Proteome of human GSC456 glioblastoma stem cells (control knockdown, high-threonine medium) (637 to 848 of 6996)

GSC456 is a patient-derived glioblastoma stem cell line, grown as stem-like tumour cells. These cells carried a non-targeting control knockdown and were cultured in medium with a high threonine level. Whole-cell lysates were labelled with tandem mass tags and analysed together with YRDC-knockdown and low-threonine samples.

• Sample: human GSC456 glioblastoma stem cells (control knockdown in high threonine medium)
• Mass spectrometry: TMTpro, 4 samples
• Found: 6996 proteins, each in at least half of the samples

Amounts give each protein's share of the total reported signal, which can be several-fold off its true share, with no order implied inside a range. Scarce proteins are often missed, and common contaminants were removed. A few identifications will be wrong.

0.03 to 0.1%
gene	protein_id	protein_name
AASS	Q9UDR5	Alpha-aminoadipic semialdehyde synthase, mitochondrial
ACAA2	P42765	3-ketoacyl-CoA thiolase, mitochondrial
ACADVL	P49748	Very long-chain specific acyl-CoA dehydrogenase, mitochondrial
ACAT2	Q9BWD1	Acetyl-CoA acetyltransferase, cytosolic
ACOX1	Q15067	Peroxisomal acyl-coenzyme A oxidase 1
ACTR1A	P61163	Alpha-centractin
ADSS2	P30520	Adenylosuccinate synthetase isozyme 2
AHCYL1	O43865	S-adenosylhomocysteine hydrolase-like protein 1
AK1	P00568	Adenylate kinase isoenzyme 1
AKR1B1	P15121	Aldo-keto reductase family 1 member B1
ALDH9A1	P49189	4-trimethylaminobutyraldehyde dehydrogenase
AMPD2	Q01433	AMP deaminase 2
ANKFY1	Q9P2R3	Rabankyrin-5
ANKHD1	Q8IWZ3	Ankyrin repeat and KH domain-containing protein 1
ANXA1	P04083	Annexin A1
AP1G1	O43747	AP-1 complex subunit gamma-1
APEH	P13798	Acylamino-acid-releasing enzyme
AQR	O60306	RNA helicase aquarius
ARHGEF2	V9GYM8	Rho guanine nucleotide exchange factor 2
ARHGEF7	A0A2R8YG42	Rho guanine nucleotide exchange factor 7
ASMTL	O95671	Probable bifunctional dTTP/UTP pyrophosphatase/methyltransferase protein
ATP5F1C	P36542	ATP synthase F(1) complex subunit gamma, mitochondrial
BAG6	P46379	Large proline-rich protein BAG6
BTAF1	A0A0A0MTH9	TATA-binding protein-associated factor 172
BUB3	O43684	Mitotic checkpoint protein BUB3
BZW1	Q7L1Q6	eIF5-mimic protein 2
C2CD5	Q86YS7	C2 domain-containing protein 5
CAPN2	P17655	Calpain-2 catalytic subunit
CBR1	P16152	Carbonyl reductase [NADPH] 1
CFDP1	Q9UEE9	Craniofacial development protein 1
CHCHD3	C9JRZ6	MICOS complex subunit
CHORDC1	Q9UHD1	Cysteine and histidine-rich domain-containing protein 1
CIAPIN1	Q6FI81	Anamorsin
CLTA	P09496	Clathrin light chain A
CNP	P09543	2',3'-cyclic-nucleotide 3'-phosphodiesterase
COPG1	Q9Y678	Coatomer subunit gamma-1
COPG2	Q9UBF2	Coatomer subunit gamma-2
CPD	O75976	Carboxypeptidase D
CSPG4	Q6UVK1	Chondroitin sulfate proteoglycan 4
CTBP2	Q5SQP8	C-terminal-binding protein 2
CTNNB1	A0A2R8YCH5	Catenin beta-1
DDX19A	Q9NUU7	ATP-dependent RNA helicase DDX19A
DDX6	P26196	Probable ATP-dependent RNA helicase DDX6
DHX30	H7BXY3	ATP-dependent RNA helicase DHX30
DNAJA2	O60884	DnaJ homolog subfamily A member 2
DNAJB1	P25685	DnaJ homolog subfamily B member 1
DNAJC13	O75165	DnaJ homolog subfamily C member 13
DNAJC3	Q13217	DnaJ homolog subfamily C member 3
DNMBP	Q6XZF7	Dynamin-binding protein
DOCK1	A0A096LNH6	Dedicator of cytokinesis protein 1
DOCK7	Q96N67	Dedicator of cytokinesis protein 7
DPP3	G3V180	Dipeptidyl peptidase 3
EEF1D	E9PRY8	Elongation factor 1-delta
EIF2S1	P05198	Eukaryotic translation initiation factor 2 subunit 1
EIF3D	O15371	Eukaryotic translation initiation factor 3 subunit D
ELAC2	Q9BQ52	Zinc phosphodiesterase ELAC protein 2
ESYT2	H7BXI1	Extended synaptotagmin-2
ETFB	P38117	Electron transfer flavoprotein subunit beta
EXOC1	Q9NV70	Exocyst complex component 1
FABP7	O15540	Fatty acid-binding protein, brain
FKBP3	Q00688	Peptidyl-prolyl cis-trans isomerase FKBP3
FLOT1	O75955	Flotillin-1
FRYL	O94915	Protein furry homolog-like
FUBP3	Q96I24	Far upstream element-binding protein 3
FUS	P35637	RNA-binding protein FUS
GAK	O14976	Cyclin-G-associated kinase
GAPVD1	Q14C86	GTPase-activating protein and VPS9 domain-containing protein 1
GLS	O94925	Glutaminase kidney isoform, mitochondrial
GNAI2	P04899	Guanine nucleotide-binding protein G(i) subunit alpha-2
GSPT2	Q8IYD1	Eukaryotic peptide chain release factor GTP-binding subunit ERF3B
GTF3C4	Q9UKN8	General transcription factor 3C polypeptide 4
H3C15	Q71DI3	Histone H3.2
HDAC2	Q92769	Histone deacetylase 2
HIP1	O00291	Huntingtin-interacting protein 1
HMGB2	P26583	High mobility group protein B2
HNRNPR	O43390	Heterogeneous nuclear ribonucleoprotein R
HOOK3	Q86VS8	Protein Hook homolog 3
HSD17B10	Q99714	3-hydroxyacyl-CoA dehydrogenase type-2
HSD17B12	Q53GQ0	Very-long-chain 3-oxoacyl-CoA reductase
IDH3A	P50213	Isocitrate dehydrogenase [NAD] subunit alpha, mitochondrial
ILF2	Q12905	Interleukin enhancer-binding factor 2
INF2	Q27J81	Inverted formin-2
ITGA6	P23229	Integrin alpha-6
ITGB1	P05556	Integrin beta-1
IVD	P26440	Isovaleryl-CoA dehydrogenase, mitochondrial
JPT1	Q9UK76	Jupiter microtubule associated homolog 1
KHDRBS1	Q07666	KH domain-containing, RNA-binding, signal transduction-associated protein 1
KIF11	P52732	Kinesin-like protein KIF11
KIF13B	Q9NQT8	Kinesin-like protein KIF13B
LAMB1	P07942	Laminin subunit beta-1
LARP7	Q4G0J3	La-related protein 7
LASP1	Q14847	LIM and SH3 domain protein 1
LGALS1	P09382	Galectin-1
LRP1	Q07954	Prolow-density lipoprotein receptor-related protein 1
LRRC47	Q8N1G4	Leucine-rich repeat-containing protein 47
LRRC59	Q96AG4	Leucine-rich repeat-containing protein 59
MAGED2	Q5H909	Melanoma-associated antigen D2
MAP2K2	P36507	Dual specificity mitogen-activated protein kinase kinase 2
MCMBP	Q9BTE3	Mini-chromosome maintenance complex-binding protein
MPST	P25325	3-mercaptopyruvate sulfurtransferase
MRPL19	P49406	Large ribosomal subunit protein bL19m
MRPS22	P82650	Small ribosomal subunit protein mS22
MRPS31	Q92665	Small ribosomal subunit protein mS31
MTHFD1L	B7ZM99	MTHFD1L protein
MYBBP1A	Q9BQG0	Myb-binding protein 1A
MYEF2	A0A0A0MQW0	Myelin expression factor 2, isoform CRA_b
MYO1B	E9PDF6	Unconventional myosin-Ib
NAP1L1	H0YIV4	Nucleosome assembly protein 1-like 1
NCBP1	Q09161	Nuclear cap-binding protein subunit 1
NEMF	G3V5V3	Nuclear export mediator factor NEMF
NOLC1	A0A0A0MRM9	Nucleolar and coiled-body phosphoprotein 1
NT5DC2	Q9H857	5'-nucleotidase domain-containing protein 2
NUP133	Q8WUM0	Nuclear pore complex protein Nup133
NUP153	P49790	Nuclear pore complex protein Nup153
NUP50	Q9UKX7	Nuclear pore complex protein Nup50
PAPSS1	O43252	Bifunctional 3'-phosphoadenosine 5'-phosphosulfate synthase 1
PBK	Q96KB5	Lymphokine-activated killer T-cell-originated protein kinase
PDAP1	Q13442	28 kDa heat- and acid-stable phosphoprotein
PDCD4	Q53EL6	Programmed cell death protein 4
PDLIM5	Q96HC4	PDZ and LIM domain protein 5
PDPR	Q8NCN5	Pyruvate dehydrogenase phosphatase regulatory subunit, mitochondrial
PEBP1	P30086	Phosphatidylethanolamine-binding protein 1
PEDS1-UBE2V1	I3L0A0	HCG2044781
PFDN2	Q9UHV9	Prefoldin subunit 2
PGM1	P36871	Phosphoglucomutase-1
PHB1	P35232	Prohibitin 1
PHGDH	O43175	D-3-phosphoglycerate dehydrogenase
PITPNB	P48739	Phosphatidylinositol transfer protein beta isoform
PITRM1	Q5JRX3	Presequence protease, mitochondrial
PNP	P00491	Purine nucleoside phosphorylase
POLA1	A6NMQ1	DNA polymerase
POR	P16435	NADPH--cytochrome P450 reductase
PPP5C	H0YDU8	Serine/threonine-protein phosphatase
PRKCA	P17252	Protein kinase C alpha type
PRPS1	B1ALA9	Ribose-phosphate pyrophosphokinase 1
PSIP1	O75475	PC4 and SFRS1-interacting protein
PSMA6	P60900	Proteasome subunit alpha type-6
PSMB5	P28074	Proteasome subunit beta type-5
PSMC5	P62195	26S proteasome regulatory subunit 8
PSME3IP1	Q9GZU8	PSME3-interacting protein
PTMS	P20962	Parathymosin
PUF60	A0A0J9YVP6	Poly(U)-binding-splicing factor PUF60
RAB3GAP1	Q15042	Rab3 GTPase-activating protein catalytic subunit
RAB7A	P51149	Ras-related protein Rab-7a
RABEP1	Q15276	Rab GTPase-binding effector protein 1
RAI14	Q9P0K7	Ankycorbin
RAN	B5MDF5	GTP-binding nuclear protein Ran
RBM10	P98175	RNA-binding protein 10
RBM25	P49756	RNA-binding protein 25
RBM26	Q5T8P6	RNA-binding protein 26
ROCK1	Q13464	Rho-associated protein kinase 1
RPL12	P30050	Large ribosomal subunit protein uL11
RPL15	P61313	Large ribosomal subunit protein eL15
RPL26	P61254	Large ribosomal subunit protein uL24
RPL32	D3YTB1	60S ribosomal protein L32
RPL35A	P18077	Large ribosomal subunit protein eL33
RPL7	P18124	Large ribosomal subunit protein uL30
RPL9	P32969	Large ribosomal subunit protein uL6
RPLP2	P05387	Large ribosomal subunit protein P2
RTF1	Q92541	RNA polymerase-associated protein RTF1 homolog
SAFB	Q15424	Scaffold attachment factor B1
SDHA	P31040	Succinate dehydrogenase [ubiquinone] flavoprotein subunit, mitochondrial
SEC61B	P60468	Protein transport protein Sec61 subunit beta
SEC63	Q9UGP8	Translocation protein SEC63 homolog
SF3A2	Q15428	Splicing factor 3A subunit 2
SGPL1	O95470	Sphingosine-1-phosphate lyase 1
SH3PXD2B	A1X283	SH3 and PX domain-containing protein 2B
SLIRP	Q9GZT3	SRA stem-loop-interacting RNA-binding protein, mitochondrial
SMARCA4	A0A2R8Y7S2	Transcription activator BRG1
SNX1	Q13596	Sorting nexin-1
SNX2	O60749	Sorting nexin-2
SRGAP2	O75044	SLIT-ROBO Rho GTPase-activating protein 2
SRP54	P61011	Signal recognition particle subunit SRP54
SRPRA	P08240	Signal recognition particle receptor subunit alpha
STUB1	Q9UNE7	E3 ubiquitin-protein ligase CHIP
SUCLA2	A0A2R8YDQ9	Succinate--CoA ligase
SYMPK	Q92797	Symplekin
TARS2	Q9BW92	Threonine--tRNA ligase, mitochondrial
TBCD	J3KR97	Tubulin-specific chaperone D
TBCE	Q15813	Tubulin-specific chaperone E
TBRG4	Q969Z0	FAST kinase domain-containing protein 4
THOC2	Q8NI27	THO complex subunit 2
TIMM44	O43615	Mitochondrial import inner membrane translocase subunit TIM44
TNKS1BP1	Q9C0C2	182 kDa tankyrase-1-binding protein
TNPO3	Q9Y5L0	Transportin-3
TPM4	A0A2R8Y5V9	Tropomyosin alpha-4 chain
TRIM25	Q14258	E3 ubiquitin/ISG15 ligase TRIM25
TUBGCP2	Q9BSJ2	Gamma-tubulin complex component 2
TXLNA	P40222	Alpha-taxilin
TXN	P10599	Thioredoxin
TXNRD1	Q16881	Thioredoxin reductase 1, cytoplasmic
U2AF2	P26368	Splicing factor U2AF 65 kDa subunit
U2SURP	O15042	U2 snRNP-associated SURP motif-containing protein
UQCRC1	P31930	Cytochrome b-c1 complex subunit 1, mitochondrial
UQCRC2	P22695	Cytochrome b-c1 complex subunit 2, mitochondrial
UTRN	P46939	Utrophin
VPS35	Q96QK1	Vacuolar protein sorting-associated protein 35
WASHC4	Q2M389	WASH complex subunit 4
WBP11	Q9Y2W2	WW domain-binding protein 11
XRN2	Q9H0D6	5'-3' exoribonuclease 2
YLPM1	P49750	YLP motif-containing protein 1
ZYX	Q15942	Zyxin

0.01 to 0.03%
gene	accession	protein_name
CDK12	Q9NYV4	Cyclin-dependent kinase 12
GNE	Q9Y223	Bifunctional UDP-N-acetylglucosamine 2-epimerase/N-acetylmannosamine kinase
HNRNPH2	P55795	Heterogeneous nuclear ribonucleoprotein H2
ME2	P23368	NAD-dependent malic enzyme, mitochondrial
MYO6	E7EW20	Unconventional myosin-VI
NPLOC4	Q8TAT6	Nuclear protein localization protein 4 homolog
RANGAP1	P46060	Ran GTPase-activating protein 1
SAE1	Q9UBE0	SUMO-activating enzyme subunit 1
SFXN1	Q9H9B4	Sideroflexin-1
TRMT5	Q32P41	tRNA (guanine(37)-N(1))-methyltransferase